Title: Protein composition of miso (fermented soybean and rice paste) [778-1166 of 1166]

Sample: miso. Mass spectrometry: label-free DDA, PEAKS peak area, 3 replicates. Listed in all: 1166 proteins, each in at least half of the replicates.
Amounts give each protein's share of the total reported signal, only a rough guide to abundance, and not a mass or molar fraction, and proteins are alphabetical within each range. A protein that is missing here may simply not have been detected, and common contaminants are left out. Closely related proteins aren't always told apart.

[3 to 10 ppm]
ACT1 (Actin-1) from Oryza sativa; BADH1 (Betaine aldehyde dehydrogenase) from Glycine max; CAT3 (Catalase-3) from Glycine max; COX2 (Cytochrome c oxidase subunit 2, mitochondrial) from Glycine max; GAPC (Glyceraldehyde-3-phosphate dehydrogenase, cytosolic) from Oryza sativa; GLYMA_01G028900 (ATP citrate synthase) from Glycine max; GLYMA_02G191200 (40S ribosomal protein S6) from Glycine max; GLYMA_03G176400 (ATP phosphoribosyltransferase) from Glycine max; GLYMA_03G229000 (Protein transport protein Sec24-like) from Glycine max; GLYMA_05G080800 (PPIase cyclophilin-type domain-containing protein) from Glycine max; GLYMA_06G015900 (Glyceraldehyde-3-phosphate dehydrogenase) from Glycine max; GLYMA_06G133300 (Cytochrome b5 heme-binding domain-containing protein) from Glycine max; GLYMA_06G160300 (Knottin scorpion toxin-like domain-containing protein) from Glycine max; GLYMA_07G043600 (SHSP domain-containing protein) from Glycine max; GLYMA_07G046000 (Pectinesterase inhibitor domain-containing protein) from Glycine max; GLYMA_08G115800 (14-3-3 domain-containing protein) from Glycine max; GLYMA_08G222900 (ATP synthase subunit epsilon mitochondrial) from Glycine max; GLYMA_08G320900 (3-beta hydroxysteroid dehydrogenase/isomerase domain-containing protein) from Glycine max; GLYMA_10G244100 (Acireductone dioxygenase) from Glycine max; GLYMA_11G095100 (glucan endo-1 3-beta-D-glucosidase) from Glycine max.
GLYMA_11G102100 (Alanine--tRNA ligase) from Glycine max; GLYMA_12G043200 (phenylalanine--tRNA ligase) from Glycine max; GLYMA_13G167800 (Ribonucloprotein) from Glycine max; GLYMA_13G214600 (Acyl carrier protein) from Glycine max; GLYMA_13G293600 (Prohibitin) from Glycine max; GLYMA_13G300300 (Small ribosomal subunit protein uS7 domain-containing protein) from Glycine max; GLYMA_14G121400 (Acyl-[acyl-carrier-protein] desaturase) from Glycine max; GLYMA_16G048100 (Alpha-mannosidase) from Glycine max; GLYMA_16G050100 (Uncharacterized protein) from Glycine max; GLYMA_17G061300 (glucose-6-phosphate 1-epimerase) from Glycine max; GLYMA_17G127100 (PCI domain-containing protein) from Glycine max; GLYMA_17G256100 (3-isopropylmalate dehydratase) from Glycine max; GLYMA_19G119000 (NADH-cytochrome b5 reductase) from Glycine max; GLYMA_19G131500 (Pyrroline-5-carboxylate reductase) from Glycine max; GLYMA_19G238900 (Uncharacterized protein) from Glycine max; GLYMA_19G243000 (Cupin type-2 domain-containing protein) from Glycine max; GLYMA_19G245400 (chitinase) from Glycine max; GLYMA_20G114000 (Protein phosphatase 2A structural subunit) from Glycine max; GLYMA_20G143400 (Alpha/beta hydrolase fold-3 domain-containing protein) from Glycine max; GLYMA_20G152100 (Embryo-specific protein ATS3B) from Glycine max.
GND (6-phosphogluconate dehydrogenase decarboxylating) from Glycine max; GSTF4 (glutathione transferase) from Glycine max; GSTU41 (Glutathione S-transferase) from Glycine max; LOC100305381 (Serine hydroxymethyltransferase) from Glycine max; LOC100305936 (Large ribosomal subunit protein uL15/eL18 domain-containing protein) from Glycine max; LOC100306133 (Lipocalin/cytosolic fatty-acid binding domain-containing protein) from Glycine max; LOC100306505 (UspA domain-containing protein) from Glycine max; LOC100499757 (40S ribosomal protein S7) from Glycine max; LOC100499879 (Thioredoxin domain-containing protein) from Glycine max; LOC100500596 (Acetyl-CoA C-acetyltransferase) from Glycine max; LOC100527770 (Stress-response A/B barrel domain-containing protein) from Glycine max; LOC100775301 (WBb225L1.16 protein) from Glycine max; LOC100775828 (ornithine carbamoyltransferase) from Glycine max; LOC100776102 (STI1 domain-containing protein) from Glycine max; LOC100776812 (Non-specific lipid-transfer protein) from Glycine max; LOC100778218 (Acetyltransferase component of pyruvate dehydrogenase complex) from Glycine max; LOC100778357 (UDP-arabinopyranose mutase) from Glycine max; LOC100778495 (Xylulose kinase) from Glycine max; LOC100779078 (NADP-dependent oxidoreductase domain-containing protein) from Glycine max; LOC100780483 (Argininosuccinate lyase) from Glycine max.
LOC100780801 (Nucleotidyl transferase domain-containing protein) from Glycine max; LOC100781275 (MI domain-containing protein) from Glycine max; LOC100783333 (Uncharacterized protein) from Glycine max; LOC100784244 (MI domain-containing protein) from Glycine max; LOC100785130 (Importin N-terminal domain-containing protein) from Glycine max; LOC100785606 (Enoyl-[acyl-carrier-protein] reductase (NADH)) from Glycine max; LOC100785835 (PCI domain-containing protein) from Glycine max; LOC100787986 (Peptidase M24 domain-containing protein) from Glycine max; LOC100789217 (Signal recognition particle 54 kDa protein) from Glycine max; LOC100789838 (W2 domain-containing protein) from Glycine max; LOC100790223 (Protein disulfide-isomerase) from Glycine max; LOC100791967 (NAC-A/B domain-containing protein) from Glycine max; LOC100792624 (Transducin beta-like protein 2) from Glycine max; LOC100793227 (Prohibitin) from Glycine max; LOC100794470 (Nop domain-containing protein) from Glycine max; LOC100794675 (RRM domain-containing protein) from Glycine max; LOC100794937 (40S ribosomal protein S8) from Glycine max; LOC100796802 (Sulfurtransferase) from Glycine max; LOC100796995 (Phosphotransferase) from Glycine max; LOC100798111 (valine--tRNA ligase) from Glycine max.
LOC100798222 (DUF3700 domain-containing protein) from Glycine max; LOC100799358 (Triosephosphate isomerase chloroplastic) from Glycine max; LOC100799433 (E1 ubiquitin-activating enzyme) from Glycine max; LOC100801639 (3 4-dihydroxy-2-butanone kinase) from Glycine max; LOC100803033 (20 kDa chaperonin chloroplastic) from Glycine max; LOC100805072 (Coatomer subunit alpha) from Glycine max; LOC100805555 (Mitochondrial Rho GTPase) from Glycine max; LOC100806017 (Importin N-terminal domain-containing protein) from Glycine max; LOC100808526 (Alpha-glucosidase) from Glycine max; LOC100809988 (Peptidase A1 domain-containing protein) from Glycine max; LOC100810125 (Signal recognition particle subunit SRP72) from Glycine max; LOC100810990 (Complex III subunit II) from Glycine max; LOC100811024 (Reticulon-like protein) from Glycine max; LOC100812330 (Alpha-galactosidase) from Glycine max; LOC100812875 (glutamine--tRNA ligase) from Glycine max; LOC100815377 (Succinate dehydrogenase [ubiquinone] iron-sulfur subunit mitochondrial) from Glycine max; LOC100815484 (Succinate--CoA ligase) from Glycine max; LOC100815644 (Mannose-6-phosphate isomerase) from Glycine max; LOC100815729 (MI domain-containing protein) from Glycine max; LOC100816213 (Serine hydroxymethyltransferase) from Glycine max.
LOC100817405 (Tropinone reductase I) from Glycine max; LOC100817414 (5-oxoprolinase) from Glycine max; LOC100818365 (Peptidase A1 domain-containing protein) from Glycine max; LOC100818678 (Uncharacterized protein) from Glycine max; LOC100818725 (Eukaryotic translation initiation factor 3 subunit G) from Glycine max; LOC100819391 (KOW domain-containing protein) from Glycine max; LOC100819511 (Protein CutA chloroplastic) from Glycine max; LOC100819889 (Dihydrodipicolinate reductase) from Glycine max; LOC100820540 (Prolyl endopeptidase) from Glycine max; LOC547494 (Reticulon-like protein) from Glycine max; LOC548028 (beta-ketoacyl-[acyl-carrier-protein] synthase I) from Glycine max; NAD9 (NADH dehydrogenase [ubiquinone] iron-sulfur protein 3) from Oryza sativa; OAory_01041540 (ATP synthase subunit beta) from Aspergillus oryzae; OAory_01044650 (Phosphoesterase) from Aspergillus oryzae; OAory_01057730 (Peptidyl-prolyl cis-trans isomerase) from Aspergillus oryzae; OAory_01061280 (40S ribosomal protein S7) from Aspergillus oryzae; OAory_01070390 (Peptidyl-prolyl cis-trans isomerase) from Aspergillus oryzae; OAory_01076990 (Histone H4) from Aspergillus oryzae; OAory_01081670 (Chaperone protein htpG) from Aspergillus oryzae; OAory_01087600 (Peptide hydrolase) from Aspergillus oryzae.
OAory_01095160 (Ribosomal protein L18e/L15) from Aspergillus oryzae; OAory_01099620 (Ribosomal protein S4) from Aspergillus oryzae; OAory_01106890 (Fucose-specific lectin) from Aspergillus oryzae; OAory_01109300 (1 3-beta-glucanosyltransferase) from Aspergillus oryzae; Os07g0555200 (Eukaryotic translation initiation factor 4G) from Oryza sativa; OsI_00025 (Uncharacterized protein) from Oryza sativa; OsI_021017 (Soluble starch synthase 1, chloroplastic/amyloplastic) from Oryza sativa; OsI_05445 (Protein disulfide-isomerase) from Oryza sativa; OsI_07431 (Tr-type G domain-containing protein) from Oryza sativa; OsI_07537 (30S ribosomal protein S11 chloroplastic) from Oryza sativa; OsI_10423 (Mitochondrial outer membrane protein porin 5) from Oryza sativa; OsI_13694 (SANT domain-containing protein) from Oryza sativa; OsI_19576 (NAD-dependent epimerase/dehydratase domain-containing protein) from Oryza sativa; OsI_20343 (Bifunctional inhibitor/plant lipid transfer protein/seed storage helical domain-containing protein) from Oryza sativa; OsI_24243 (T-complex protein 1 subunit eta) from Oryza sativa; OsI_25124 (Large ribosomal subunit protein uL4 C-terminal domain-containing protein) from Oryza sativa; OsI_26446 (MI domain-containing protein) from Oryza sativa; OsI_27030 (1-Cys peroxiredoxin A) from Oryza sativa; OsI_27215 (Elongation factor beta-1) from Oryza sativa; OsI_28337 (Uncharacterized protein) from Oryza sativa.
OsI_31924 (Uncharacterized protein) from Oryza sativa; OsI_37410 (2-isopropylmalate synthase) from Oryza sativa; PM37 (Seed maturation protein PM37) from Glycine max; RAB2 (Guanine nucleotide regulatory protein) from Glycine max; RBCS (Ribulose bisphosphate carboxylase small subunit chloroplastic) from Glycine max; RPS0 (Small ribosomal subunit protein uS2) from Zygosaccharomyces rouxii; RPS1 (Small ribosomal subunit protein eS1) from Zygosaccharomyces rouxii; SAC3 (Actin-3) from Glycine max; ZYRO0C06644g (ZYRO0C06644p) from Zygosaccharomyces rouxii; ZYRO0C07106g (ZYRO0C07106p) from Zygosaccharomyces rouxii; ZYRO0C08184g (ZYRO0C08184p) from Zygosaccharomyces rouxii; ZYRO0F13068g (ATP synthase subunit alpha) from Zygosaccharomyces rouxii; ZYRO0F14586g (40S ribosomal protein S6) from Zygosaccharomyces rouxii.

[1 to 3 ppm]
AGO1C (Protein argonaute 1C) from Oryza sativa; Aoape1 (Aspartyl aminopeptidase 1) from Aspergillus oryzae; B0616E02-H0507E05.7 (Arginase 1, mitochondrial) from Oryza sativa; bipA (Endoplasmic reticulum chaperone BiP) from Aspergillus oryzae; CHI2-B (Chalcone--flavanone isomerase 2-B) from Glycine max; DHPS1 (4-hydroxy-tetrahydrodipicolinate synthase) from Glycine max; GAPC2 (Glyceraldehyde-3-phosphate dehydrogenase 2, cytosolic) from Oryza sativa; GLYMA_04G028500 (Thioredoxin domain-containing protein) from Glycine max; GLYMA_04G092600 (14-3-3 domain-containing protein) from Glycine max; GLYMA_04G233700 (Importin N-terminal domain-containing protein) from Glycine max; GLYMA_05G209200 (Puromycin-sensitive aminopeptidase) from Glycine max; GLYMA_07G006900 (Lipoxygenase) from Glycine max.
GLYMA_07G031600 (DNA/RNA-binding protein Alba-like domain-containing protein) from Glycine max; GLYMA_08G015900 (Puromycin-sensitive aminopeptidase) from Glycine max; GLYMA_08G107800 (ACT domain-containing protein) from Glycine max; GLYMA_08G115100 (Tubulin alpha chain) from Glycine max; GLYMA_08G252600 (UBR-type domain-containing protein) from Glycine max; GLYMA_09G137200 (tripeptidyl-peptidase II) from Glycine max; GLYMA_09G248500 (Acyl carrier protein) from Glycine max; GLYMA_10G039000 (Succinate--CoA ligase) from Glycine max; GLYMA_10G184900 (Peptidase M20 dimerisation domain-containing protein) from Glycine max; GLYMA_10G298000 (CBM20 domain-containing protein) from Glycine max; GLYMA_11G192500 (Large ribosomal subunit protein bL9c) from Glycine max; GLYMA_12G079700 (Lactoylglutathione lyase) from Glycine max.
GLYMA_13G036800 (Uncharacterized protein) from Glycine max; GLYMA_13G055200 (Eukaryotic translation initiation factor 3 subunit M) from Glycine max; GLYMA_13G199800 (Annexin) from Glycine max; GLYMA_13G261400 (Metallo-beta-lactamase domain-containing protein) from Glycine max; GLYMA_13G364200 (DNA/RNA-binding protein Alba-like domain-containing protein) from Glycine max; GLYMA_14G219300 (Tubulin beta chain) from Glycine max; GLYMA_15G256800 (Tr-type G domain-containing protein) from Glycine max; GLYMA_16G088200 (peptidylprolyl isomerase) from Glycine max; GLYMA_16G130900 (Serine protease EDA2) from Glycine max; GLYMA_18G038600 (pyridoxal kinase) from Glycine max; GLYMA_18G286200 (Beta-hexosaminidase) from Glycine max; GLYMA_18G298200 (Enoyl reductase (ER) domain-containing protein) from Glycine max.
GLYMA_19G100000 (GRAM domain-containing protein) from Glycine max; GLYMA_20G089400 (Eukaryotic translation initiation factor 3 subunit M) from Glycine max; GSTU58 (glutathione transferase) from Glycine max; HIDH (2-hydroxyisoflavanone dehydratase) from Glycine max; HSP90A2 (Histidine kinase/HSP90-like ATPase domain-containing protein) from Glycine max; L1 (Cysteine proteinase inhibitor) from Glycine max; LOC100127429 (Sucrose-phosphate synthase) from Glycine max; LOC100305479 (peptidylprolyl isomerase) from Glycine max; LOC100305539 (DNA/RNA-binding protein Alba-like domain-containing protein) from Glycine max; LOC100305543 (PITH domain-containing protein) from Glycine max; LOC100306184 (ATP synthase subunit d mitochondrial) from Glycine max; LOC100306559 (Band 7 domain-containing protein) from Glycine max.
LOC100499728 (UspA domain-containing protein) from Glycine max; LOC100527176 (Uncharacterized protein) from Glycine max; LOC100775287 (Serpin domain-containing protein) from Glycine max; LOC100776238 (Aldose 1-epimerase) from Glycine max; LOC100777663 (GH18 domain-containing protein) from Glycine max; LOC100778091 (DEAD-box ATP-dependent RNA helicase 38) from Glycine max; LOC100778397 (Strictosidine synthase conserved region domain-containing protein) from Glycine max; LOC100779808 (Oxysterol-binding protein) from Glycine max; LOC100780375 (Uncharacterized protein) from Glycine max; LOC100780391 (Adenosine kinase) from Glycine max; LOC100780392 (E1 ubiquitin-activating enzyme) from Glycine max; LOC100781124 (Uncharacterized protein) from Glycine max.
LOC100782096 (Malic enzyme) from Glycine max; LOC100782688 (Aconitase A/isopropylmalate dehydratase small subunit swivel domain-containing protein) from Glycine max; LOC100784072 (Alpha-galactosidase) from Glycine max; LOC100784099 (protein-synthesizing GTPase) from Glycine max; LOC100784480 (Peptidase S9 prolyl oligopeptidase catalytic domain-containing protein) from Glycine max; LOC100784739 (DEAD-box ATP-dependent RNA helicase 38) from Glycine max; LOC100785537 (Nitronate monooxygenase domain-containing protein) from Glycine max; LOC100786575 (Small ribosomal subunit protein uS2) from Glycine max; LOC100786618 (Late embryogenesis abundant protein ECP63-like domain-containing protein) from Glycine max; LOC100787358 (Peptidase A1 domain-containing protein) from Glycine max; LOC100787481 (Ubiquitin carboxyl-terminal hydrolase) from Glycine max; LOC100787663 (phosphopyruvate hydratase) from Glycine max.
LOC100788765 (HP domain-containing protein) from Glycine max; LOC100789362 (Coatomer subunit gamma) from Glycine max; LOC100789799 (Arginase) from Glycine max; LOC100790275 (AB hydrolase-1 domain-containing protein) from Glycine max; LOC100790700 (Beta-hexosaminidase) from Glycine max; LOC100791036 (Bet v I/Major latex protein domain-containing protein) from Glycine max; LOC100791511 (Peptidase A1 domain-containing protein) from Glycine max; LOC100792329 (Adenylosuccinate synthetase chloroplastic) from Glycine max; LOC100792657 (NADP-dependent oxidoreductase domain-containing protein) from Glycine max; LOC100792702 (Importin N-terminal domain-containing protein) from Glycine max; LOC100793964 (Electron transfer flavoprotein subunit alpha) from Glycine max; LOC100794184 (Uncharacterized protein) from Glycine max.
LOC100794728 (Oleosin) from Glycine max; LOC100795756 (RNA helicase) from Glycine max; LOC100796355 (Thioredoxin domain-containing protein) from Glycine max; LOC100796585 (NmrA-like domain-containing protein) from Glycine max; LOC100796721 (glucan endo-1 3-beta-D-glucosidase) from Glycine max; LOC100798079 (Uncharacterized protein) from Glycine max; LOC100798849 (Tubulin beta chain) from Glycine max; LOC100799440 (Protein phosphatase 2A structural subunit) from Glycine max; LOC100799613 (Eukaryotic translation initiation factor 3 subunit D) from Glycine max; LOC100800020 (Eukaryotic initiation factor 4A-3) from Glycine max; LOC100800706 (Metal-dependent protein hydrolase) from Glycine max; LOC100801185 (Enoyl reductase (ER) domain-containing protein) from Glycine max.
LOC100802267 (NADH:ubiquinone oxidoreductase-like 20kDa subunit domain-containing protein) from Glycine max; LOC100802385 (Senescence domain-containing protein) from Glycine max; LOC100803679 (acetyl-CoA carboxylase) from Glycine max; LOC100804158 (UspA domain-containing protein) from Glycine max; LOC100804429 (Pyrophosphate--fructose 6-phosphate 1-phosphotransferase subunit beta) from Glycine max; LOC100804985 (Lysosomal Pro-X carboxypeptidase) from Glycine max; LOC100805249 (phenylalanine--tRNA ligase) from Glycine max; LOC100805602 (Ubiquitin carboxyl-terminal hydrolase) from Glycine max; LOC100805960 (Elongation factor Tu) from Glycine max; LOC100806180 (Serpin domain-containing protein) from Glycine max; LOC100807708 (ER membrane protein complex subunit 1) from Glycine max; LOC100807722 (NADP-dependent oxidoreductase domain-containing protein) from Glycine max.
LOC100807911 (Peptidase M1 leukotriene A4 hydrolase/aminopeptidase C-terminal domain-containing protein) from Glycine max; LOC100808051 (alpha,alpha-trehalose-phosphate synthase (UDP-forming)) from Glycine max; LOC100808144 (Uncharacterized protein) from Glycine max; LOC100808499 (HP domain-containing protein) from Glycine max; LOC100809163 (Lumazine-binding domain-containing protein) from Glycine max; LOC100809324 (Protein kinase domain-containing protein) from Glycine max; LOC100809343 (Large ribosomal subunit protein uL6 N-terminal domain-containing protein) from Glycine max; LOC100809400 (NADP-dependent oxidoreductase domain-containing protein) from Glycine max; LOC100809416 (NADPH-dependent aldehyde reductase-like protein chloroplastic) from Glycine max; LOC100809706 (Peptidase A1 domain-containing protein) from Glycine max; LOC100810005 (Glutathione reductase) from Glycine max; LOC100810088 (Aconitate hydratase) from Glycine max.
LOC100811326 (Isopropylmalate dehydrogenase-like domain-containing protein) from Glycine max; LOC100811385 (Polyadenylate-binding protein) from Glycine max; LOC100811673 (transaldolase) from Glycine max; LOC100812325 (UBX domain-containing protein) from Glycine max; LOC100812544 (AB hydrolase-1 domain-containing protein) from Glycine max; LOC100812843 (non-specific serine/threonine protein kinase) from Glycine max; LOC100813087 (Dihydrolipoamide acetyltransferase component of pyruvate dehydrogenase complex) from Glycine max; LOC100814025 (NADH:ubiquinone oxidoreductase-like 20kDa subunit domain-containing protein) from Glycine max; LOC100814084 (ATP-dependent Clp protease proteolytic subunit) from Glycine max; LOC100814417 (Coatomer subunit beta) from Glycine max; LOC100814656 (Fibrillarin) from Glycine max; LOC100814754 (Uncharacterized protein) from Glycine max.
LOC100815229 (Tryptophan synthase beta chain-like PALP domain-containing protein) from Glycine max; LOC100816486 (Signal recognition particle subunit SRP68) from Glycine max; LOC100816840 (Clp R domain-containing protein) from Glycine max; LOC100817666 (Uncharacterized protein) from Glycine max; LOC100818822 (alpha,alpha-trehalose-phosphate synthase (UDP-forming)) from Glycine max; LOC100819919 (FAD/NAD(P)-binding domain-containing protein) from Glycine max; LOC100820115 (EGF-like domain-containing protein) from Glycine max; LOC102659805 (RuvB-like helicase) from Glycine max; LOC121172616 (UDP-arabinopyranose mutase 5) from Glycine max; LOC547523 (Ferric leghemoglobin reductase-2) from Glycine max; MT2 ([acyl-carrier-protein] S-malonyltransferase) from Glycine max; nad7 (NAD(P)H dehydrogenase subunit H) from Oryza sativa.
nad7 (NADH dehydrogenase subunit 7) from Glycine max; OAory_01015670 (F-box domain-containing protein) from Aspergillus oryzae; OAory_01028040 (Peroxidase) from Aspergillus oryzae; OAory_01028330 (3-phytase) from Aspergillus oryzae; OAory_01040080 (Ribosomal protein S5) from Aspergillus oryzae; OAory_01046580 (Ribosomal protein S13) from Aspergillus oryzae; OAory_01047630 (Uncharacterized protein) from Aspergillus oryzae; OAory_01056320 (EF hand repeat-containing protein) from Aspergillus oryzae; OAory_01058750 (40S ribosomal protein S8) from Aspergillus oryzae; OAory_01068080 (Triosephosphate isomerase) from Aspergillus oryzae; OAory_01077270 (Spermidine synthase) from Aspergillus oryzae; OAory_01081130 (Heat shock protein 70) from Aspergillus oryzae.
OAory_01088430 (Cell wall galactomannoprotein) from Aspergillus oryzae; OAory_01093700 (50S ribosomal protein L30e) from Aspergillus oryzae; OAory_01103860 (Adenosylhomocysteinase) from Aspergillus oryzae; OAory_01107260 (Lipase class 3) from Aspergillus oryzae; OAory_01111380 (Beta-cyclopiazonate dehydrogenase) from Aspergillus oryzae; Os05g0331800 (Os05g0331800 protein) from Oryza sativa; Os07g0229900 (40S ribosomal protein S12) from Oryza sativa; Os08g0127900 (Os08g0127900 protein) from Oryza sativa; Os11g0455500 (Adenosylhomocysteinase) from Oryza sativa; OsIDHa (NAD-dependent isocitrate dehydrogenase a) from Oryza sativa; OsI_00974 (Reticulon-like protein) from Oryza sativa; OsI_01376 (Isopropylmalate dehydrogenase-like domain-containing protein) from Oryza sativa.
OsI_06401 (Elongation factor 1-gamma 2) from Oryza sativa; OsI_17237 (60S ribosomal protein L12) from Oryza sativa; OsI_18204 (Cupin type-1 domain-containing protein) from Oryza sativa; OsI_18214 (Cupin type-1 domain-containing protein) from Oryza sativa; OsI_18515 (60S ribosomal protein l18) from Oryza sativa; OsI_19569 (Peptidase M24 domain-containing protein) from Oryza sativa; OsI_23019 (Formate dehydrogenase mitochondrial) from Oryza sativa; OsI_24355 (ATP-dependent RNA helicase) from Oryza sativa; OsI_26826 (Stress-response A/B barrel domain-containing protein) from Oryza sativa; OsI_26999 (Uncharacterized protein) from Oryza sativa; OsI_34997 (60S acidic ribosomal protein P0) from Oryza sativa; OsI_37039 (GH18 domain-containing protein) from Oryza sativa.
PDIS-2 (Thioredoxin domain-containing protein) from Glycine max; RASI (Alpha-amylase/subtilisin inhibitor) from Oryza sativa; ZYRO0D01716g (ZYRO0D01716p) from Zygosaccharomyces rouxii; ZYRO0D13486g (ZYRO0D13486p) from Zygosaccharomyces rouxii; ZYRO0E03586g (ZYRO0E03586p) from Zygosaccharomyces rouxii; ZYRO0F05038g (Iron-sulfur cluster biogenesis chaperone, mitochondrial) from Zygosaccharomyces rouxii; ZYRO0F12144g (ZYRO0F12144p) from Zygosaccharomyces rouxii; ZYRO0F12562g (60S ribosomal protein L20) from Zygosaccharomyces rouxii; ZYRO0G00550g (40S ribosomal protein S4) from Zygosaccharomyces rouxii; ZYRO0G10296g (Plasma membrane ATPase) from Zygosaccharomyces rouxii.

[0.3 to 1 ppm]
GLYMA_05G156900 (TOG domain-containing protein) from Glycine max; GLYMA_12G027300 (Enoyl-ACP reductase) from Glycine max; GLYMA_12G032400 (Uncharacterized protein) from Glycine max; GLYMA_12G172500 (Aquaporin PIP2-5) from Glycine max; GLYMA_14G061500 (Uncharacterized protein) from Glycine max; GLYMA_20G236600 (TCTP domain-containing protein) from Glycine max; HOP1 (Hsp70-Hsp90 organizing protein 1) from Glycine max; LOC100500530 (Mitochondrial import inner membrane translocase subunit) from Glycine max; LOC100775188 (Glutamate--cysteine ligase) from Glycine max; LOC100782567 (Malate dehydrogenase) from Glycine max; LOC100785346 (Clp R domain-containing protein) from Glycine max; LOC100785725 (cysteine desulfurase) from Glycine max; LOC100787543 (Uncharacterized protein) from Glycine max; LOC100787600 (TOG domain-containing protein) from Glycine max; LOC100793394 (PCI domain-containing protein) from Glycine max; LOC100794850 (Calponin-homology (CH) domain-containing protein) from Glycine max; LOC100797423 (ABC transporter E family member 2) from Glycine max; LOC100797508 (Coatomer subunit beta') from Glycine max; LOC100797748 (Eukaryotic translation initiation factor 3 subunit E) from Glycine max; LOC100798118 (Serine/threonine-protein kinase BSK1-like TPR repeats domain-containing protein) from Glycine max; LOC100798975 (Aldose 1-epimerase) from Glycine max; LOC100799344 (Malic enzyme) from Glycine max; LOC100802094 (Alpha-mannosidase) from Glycine max; LOC100804026 (MPN domain-containing protein) from Glycine max; LOC100807402 (NAC-A/B domain-containing protein) from Glycine max; LOC100807439 (Uncharacterized protein) from Glycine max; LOC100809120 (3-deoxy-8-phosphooctulonate synthase) from Glycine max.
LOC100812416 (Uncharacterized protein) from Glycine max; LOC547694 (Lipoxygenase) from Glycine max; LOC548079 (Proliferating cell nuclear antigen) from Glycine max; OAory_01015740 (Ribosomal protein L14) from Aspergillus oryzae; OAory_01074170 (Zn(2)-C6 fungal-type domain-containing protein) from Aspergillus oryzae; OsI_13912 (40S ribosomal protein S15) from Oryza sativa; OsI_18577 (MPN domain-containing protein) from Oryza sativa; OsI_21820 (MPN domain-containing protein) from Oryza sativa; OsI_25153 (40S ribosomal protein S15) from Oryza sativa; SOYAP1 (Aspartic proteinase) from Glycine max; SSB1 (Ribosome-associated molecular chaperone SSB1) from Zygosaccharomyces rouxii; ZYRO0A03322g (RP41) from Zygosaccharomyces rouxii; ZYRO0A12254g (40S ribosomal protein S25) from Zygosaccharomyces rouxii; ZYRO0G17798g (Superoxide dismutase) from Zygosaccharomyces rouxii.

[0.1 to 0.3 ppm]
GLYMA_17G207100 (Histone H2A) from Glycine max; OsI_01816 (Large ribosomal subunit protein uL23 N-terminal domain-containing protein); OsI_09921 (Aconitate hydratase); OsI_16517 (Large ribosomal subunit protein uL23 N-terminal domain-containing protein); OsI_16522 (Large ribosomal subunit protein uL23 N-terminal domain-containing protein).